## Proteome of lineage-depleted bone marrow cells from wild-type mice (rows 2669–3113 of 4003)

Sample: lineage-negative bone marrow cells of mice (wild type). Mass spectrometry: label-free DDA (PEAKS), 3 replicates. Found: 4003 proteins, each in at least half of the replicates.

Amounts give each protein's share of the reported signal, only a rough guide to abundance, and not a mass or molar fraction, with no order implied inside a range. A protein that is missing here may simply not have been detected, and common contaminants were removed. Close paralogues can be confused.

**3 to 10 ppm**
symbol	protein id
Aamp	Q3TJ22
Abcb1b	P06795
Abhd16a	Q9Z1Q2
Abr	E9PUE7
Abracl	Q4KML4
Acad8	A0A0R4J0P1
Actbl2	Q8BFZ3
Acyp1	P56376
Add2	Q9QYB8
Adgrg1	Q8K209
Adgrg3	Q8R0T6
Adprs	Q8CG72
Ahsp	Q9CY02
Aip	O08915
Ak3	Q9WTP7
Akap10	O88845
Akr7a2	Q8CG76
Akt1	P31750
Aldh7a1	Q9DBF1
Alkbh5	Q3TSG4
Alox12	P39655
Amdhd2	Q8JZV7
Ankrd28	Q505D1
Anks1a	P59672
Ankzf1	Q80UU1
Ano10	Q8BH79
Appl1	Q8K3H0
Araf	P04627
Atad5	Z4YKQ9
Ate1	A0A1L1SQ41
Atf1	P81269
Atf7ip	Q7TT18
Atp11b	Q6DFW5
Atp2b1	G5E829
Atp2b4	Q6Q477
Atp6v1e1	P50518
Aurkb	O70126
Bcas3	Q8CCN5
Bcl10	Q9Z0H7
Bles03	Q8VD62
Bpnt1	Q9Z0S1
Bptf	E9Q6A7
Brwd1	E9Q2N1
Bud23	Q9CY21
Bud31	Q6PGH1
Camk2g	A0A2I3BQP6
Casp6	O08738
Casp7	P97864
Cbfa2t3	O54972
Cc2d1a	E9PX94
Ccdc167	Q9D162
Ccdc9	D3YW42
Ccnt1	Q9QWV9
Cd151	O35566
Cd163	Q2VLH6
Cd180	Q62192
Cd2ap	Q9JLQ0
Cd34	Q64314
Cd38	P56528
Cd84	A0A0R4J0K5
Cd93	O89103
Cdc42se2	Q8BGH7
Cdipt	A0A0U1RP13
Cdk12	Q14AX6
Cdkn1b	P46414
Cenpf	E9Q3P4
Cert1	Q9EQG9
Chaf1b	Q9D0N7
Champ1	Q8K327
Chd8	Q09XV5
Clasp1	E9Q6L0
Clec2d	Q91V08
Clic4	Q9QYB1
Cnn3	Q9DAW9
Col1a1	P11087
Col4a2	P08122
Cops5	O35864
Cryzl2	Q3UNZ8
Csgalnact2	Q8C1F4
Csnk1d	Q9DC28
Csnk2a2	O54833
Ctsk	P55097
Cul1	Q9WTX6
Cyp20a1	Q8BKE6
Czib	Q8BHG2
Daglb	Q91WC9
Dap	A0A087WR57
Dap3	Q9ER88
Dbr1	Q923B1
Dcaf7	P61963
Dctn6	D3Z6H3
Ddx50	Q99MJ9
Ddx54	Q8K4L0
Dera	Q91YP3
Derl2	Q8BNI4
Dgat1	Q9Z2A7
Dhodh	O35435
Dhrs7b	Z4YKT6
Dhx37	Q6NZL1
Diaph2	O70566
Dlg1	H7BWY4
Dnah9	B1AR51
Dnm2	Q3T9X3
Dock11	A2AF47
Dpp7	Q9ET22
Dtd1	Q9DD18
Dynll1	P63168
Dynlt1	P51807
Ear10	Q923L6
Efl1	Q8C0D5
Efr3a	Q8BG67
Eif2ak2	Q03963
Eif4ebp2	P70445
Eipr1	Q8K0G5
Eml3	A0A286YDN1
Enpp4	Q8BTJ4
Ephx1	E9PWK1
Eps15l1	Q60902
Erg	E9PY05
Erlec1	Q8VEH8
Esam	Q925F2
Ezh2	Q61188
F10	O88947
Faf2	Q3TDN2
Fahd2a	Q3TC72
Fam114a2	Q8VE88
Fam50a	Q9WV03
Fam98b	Q80VD1
Far1	Q922J9
Fbxo3	Q9DC63
Fcrla	Q920A9
Fgd3	O88842
Fhip2b	Q80YR2
Fhod1	Q6P9Q4
Fn3krp	Q8K274
Fuca1	Q99LJ1
Galc	P54818
Gapt	Q8CB93
Gata1	P17679
Gbp3	Q61107
Gbp7	Q91Z40
Git1	Q5F258
Git2	E9PVA6
Gmeb2	P58929
Gmpr	Q9DCZ1
Gna13	P27601
Gnaq	P21279
Gnaz	O70443
Gnl1	P36916
Gns	Q8BFR4
Golt1b	Q9CR60
Gphn	A0JNY3
Gpkow	Q56A08
Grhpr	Q91Z53
Gsdme	Q9Z2D3
Gse1	Q3U3C9
Gsk3b	Q9WV60
Gtf3c4	Q8BMQ2
Hexim1	Q8R409
Hgs	B1ATZ0
Hirip3	Q8BLH7
Iah1	Q9DB29
Ibtk	Q6ZPR6
Icam2	G5E8M9
Ifrd2	Q9D8U0
Igkv13-84	A0A140T8N3
Igkv5-48	P01642
Igkv8-30	A0A140T8M3
Igtp	Q9DCE9
Inf2	E9QLA5
Ints11	A8Y5J3
IntS13	Q8QZV7
Ints5	Q8CHT3
Ints7	Q7TQK1
Ipo9	E9QKZ2
Irak3	Q8K4B2
Iscu	Q9D7P6
Isg15	Q64339
Itga1	Q3V3R4
Itga5	P11688
Itpr1	P11881
Jak1	B1ASP2
Kat6a	Q8BZ21
Kdm2a	F6YRW4
Kdm5b	Q80Y84
Kif13a	A0A286YDX6
Kifc5b	E9PUA5
Klc1	O88447
Kmt2d	A0A0A0MQ73
Kpna1	Q60960
Lemd3	E9QP59
Lima1	Q9ERG0
Llph	Q9D945
Lmf2	Q8C3X8
Lrba	A0A0A6YXX3
Lrch3	B7ZWM8
Lrmp	F6WLY0
Lsm12	Q9D0R8
Lsm2	O35901
Man1a1	P45700
Maoa	Q64133
Mbd1	Q9Z2E2
Mcts1	Q9DB27
Mcu	Q3UMR5
Meaf6	V9GX42
Med16	Q6PGF3
Mettl7a1	Q8C6B0
Mgl2	Q8JZN1
Mgst1	E9QJW0
Mia3	Q8BI84
Mindy1	Q76LS9
Mlf2	Q99KX1
Mob2	Q8VI63
Mpdu1	Q8R0J2
Mphosph10	Q810V0
Mrpl13	Q9D1P0
Mrpl19	Q9D338
Mrpl39	Q9JKF7
Mrpl40	D3Z7C0
Mrps22	Q9CXW2
Mrps34	Q9JIK9
Mt-Cyb	P00158
Mtf2	Q02395
Mthfd2	P18155
Mtpap	Q9D0D3
Mtpn	P62774
Myadm	O35682
Mycbp2	F6SMY7
Myo5a	Q99104
Myo9a	Q8C170
Myoz1	Q9JK37
Nae1	Q8VBW6
Nbas	E9Q411
Ndufa12	Q7TMF3
Nelfcd	Q922L6
Nelfe	P19426
Nfkb2	Q9WTK5
Nfs1	Q9Z1J3
Nfu1	Q9QZ23
Nmi	O35309
Nol10	Q5RJG1
Nol9	Q3TZX8
Nop53	Q8BK35
Nr3c1	P06537
Nusap1	Q9ERH4
Oas1a	P11928
Ociad1	Q9CRD0
Os9	Q8K2C7
Otub1	D3YWF6
Otud4	A0A0R4J260
P2rx1	P51576
Parg	G3X8U8
Parl	Q5XJY4
Parp3	Q3ULW8
Paxbp1	P58501
Pbk	Q9JJ78
Pc	Q05920
Pcm1	Q9R0L6
Pdcl3	Q8BVF2
Pdk3	Q922H2
Pdlim2	Q8R1G6
Pdxdc1	Q99K01
Pecam1	Q08481
Pecr	Q3UXD9
Pelo	Q80X73
Pfdn2	O70591
Pgm2l1	Q8CAA7
Phf3	B2RQG2
Phf8	Q80TJ7
Phpt1	Q9DAK9
Pigu	Q8K358
Pik3ap1	Q9EQ32
Pik3c3	E9QLS6
Pik3cg	Q9JHG7
Pip4k2a	O70172
Plcl2	Q8K394
Plekha2	Q9ERS5
Plekhf2	A8Y5N8
Pmpcb	Q9CXT8
Pno1	Q9CPS7
Pnpo	Q91XF0
Poldip2	F6SQH7
Pole	Q9WVF7
Polr1a	O35134
Polr1g	Q76KJ5
Polr2h	Q923G2
Polr3a	B2RXC6
Pon2	Q62086
Pop1	Q9D4G5
Ppfia3	P60469
Ppic	P30412
Ppip5k2	Q6ZQB6
Ppp1r7	Q3UM45
Ppp2cb	P62715
Ppp2r5a	Q6PD03
Ppt2	E9Q0T0
Prex1	Q69ZK0
Prkaca	P05132
Prkd2	Q8BZ03
Prkdc	P97313
Prmt3	Q922H1
Prpsap1	B1AT82
Prpsap2	Q8R574
Prss57	Q14B24
Prxl2a	Q9CYH2
Psd4	Q8BLR5
Psmd6	Q99JI4
Ptcd3	Q14C51
Ptms	Q9D0J8
Ptpn12	P35831
Ptpn2	Q06180
Pum1	Q80U78
Pus10	Q9D3U0
Pzp	Q61838
Q3TQI7	Q3TQI7
Q91V76	Q91V76
Qsox1	Q8BND5
Rab27b	Q99P58
Rab31	Q921E2
Rab3d	P35276
Rab8b	P61028
Rabl6	Q5U3K5
Rad51ap1	A0A0R4J1H1
Ralb	Q9JIW9
Rap2b	P61226
Rap2c	Q8BU31
Rbm5	Q91YE7
Rbm7	Q9CQT2
Rbms1	Q91W59
Rbpj	E9Q7W0
Rexo4	A2ALB2
Rftn1	Q6A0D4
Rimbp3	Q3V0F0
Riox1	Q9JJF3
Ripor2	A6PW28
Rnf113a2	Q14B01
Romo1	P60603
Rpl7l1	Q9D8M4
Rprd1b	A0A0R4J195
Rrm2	P11157
Rsl24d1	Q99L28
Rufy1	Q8BIJ7
Runx2	F8WHN7
S100a6	P14069
Sap130	A0A0R4J060
Sar1b	Q9CQC9
Sbf1	Q6ZPE2
Scaf8	Q6DID3
Scarb1	Q61009
Scrib	Q80U72
Scyl1	Q9EQC5
Sema4a	Q62178
Serpina1b	P22599
Setd7	Q8VHL1
Siae	P70665
Siglec5	Q920G3
Sirt2	A0A140LHL5
Skic2	Q6NZR5
Skp1	Q9WTX5
Slc29a1	Q9JIM1
Slc30a7	Q9JKN1
Slc7a1	Q09143
Slfn9	B1ARD6
Sp140	Q6NSQ5
Spag9	Q58A65
Spin1	Q61142
Sptan1	P16546
Sqstm1	Q64337
Srbd1	F8WGW3
Srgap2	Q91Z67
Srl	Q7TQ48
Stam	Q3UGN9
Stau1	A2A5S3
Stk24	Q99KH8
Stoml2	Q99JB2
Strbp	Q91WM1
Strip1	Q8C079
Strn3	B2RQS1
Supv3l1	Q80YD1
Sytl4	Q9R0Q1
Tab1	Q8CF89
Tacc1	Q6Y685
Taf6	D3Z0T0
Tbc1d2b	Q3U0J8
Tbc1d32	Q3URV1
Tbl1x	Q9QXE7
Tcf20	Q9EPQ8
Tcn2	O88968
Tdp1	B8JJC1
Terf2	D3YZ08
Tgfbi	P82198
Thap11	Q9JJD0
Thoc1	Q8R3N6
Thoc5	A0A0R4J0J6
Tk1	P04184
Tnpo3	Q6P2B1
Tnrc18	Q80WC3
Toe1	Q9D2E2
Top3b	Q9Z321
Tor1b	Q9ER41
Tox4	Q8BU11
Tp53bp1	P70399
Trappc11	B2RXC1
Trappc4	Q3V493
Trappc8	A0A286YCX6
Trim33	E9QP19
Trmt1l	A2RSY6
Trmt6	Q8CE96
Trmt61a	Q80XC2
Tsn	Q62348
Tspan14	Q8QZY6
Tst	P52196
Tubb6	Q922F4
Tut1	Q8R3F9
Txndc9	Q9CQ79
Uap1	A0A0R4J085
Ube2a	A0A0J9YUN2
Ube4a	G3X9Y5
Unc119	Q9Z2R6
Upf2	A2AT37
Usf1	E9Q722
Utp3	Q9JI13
Virma	A2AIV2
Vps16	Q920Q4
Vps18	Q8R307
Vps26c	O35075
Vps39	Q8R5L3
Vps4a	Q8VEJ9
Vta1	Q9CR26
Wbp2	P97765
Wdr11	Q8K1X1
Wdr7	Q920I9
Wdr81	K4DI77
Xab2	Q9DCD2
Xrcc6	A0A0R4J187
Yipf3	Q3UDR8
Ythdc1	E9Q5K9
Zeb2	A0A0J9YV01
Zfpl1	Q9DB43
Zmat2	Q9CPW7
Znf148	Q61624
Znf512	Q69Z99
Znf706	Q9D115
Znfx1	Q8R151
Zw10	O54692